## SPCC1620.08, Succinate--CoA ligase [ADP-forming] subunit beta, mitochondrial, Schizosaccharomyces pombe

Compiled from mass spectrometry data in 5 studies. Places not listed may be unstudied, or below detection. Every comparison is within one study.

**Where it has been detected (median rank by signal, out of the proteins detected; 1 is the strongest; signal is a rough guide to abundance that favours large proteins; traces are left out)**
cultured cells: rank 760 of 2400 (4 studies, 640 to 900)

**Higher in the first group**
Schizosaccharomyces pombe whole-cell lysates; phosphate-free medium for 4 h vs before starvation: 1.5x
Schizosaccharomyces pombe whole-cell lysates; phosphate-free medium for 8 h vs before starvation: 1.9x
Schizosaccharomyces pombe whole-cell lysates; phosphate-free medium for 12 h vs before starvation: 2.1x
Schizosaccharomyces pombe whole-cell lysates; phosphate-free medium for 24 h vs before starvation: 2.6x